Tubulin beta chain (tubb2) in Danio rerio

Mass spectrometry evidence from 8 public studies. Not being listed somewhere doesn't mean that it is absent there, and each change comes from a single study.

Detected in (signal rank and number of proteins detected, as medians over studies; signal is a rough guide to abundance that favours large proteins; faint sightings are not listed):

• tectum and habenula | rank 55 of 720 (1 study)
• medulla oblongata | rank 53 of 580 (1 study)
• telencephalon | rank 110 of 700 (1 study)
• embryo | rank 580 of 1500 (1 study)
• larva | rank 1300 of 6000 (1 study)
• eye | rank 1000 of 2700 (1 study)
• larval trunk | rank 2800 of 5700 (1 study)
• sperm | rank 2600 of 4700 (1 study)
• atrium | rank 3400 of 5300 (1 study)

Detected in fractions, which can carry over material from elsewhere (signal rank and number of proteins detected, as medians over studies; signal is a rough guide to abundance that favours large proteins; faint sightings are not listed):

• brain, myelin | rank 22 of 480 (1 study)

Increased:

• bbs1 knockout vs wild type [whole eyes of adult zebrafish]: 2× (n=4)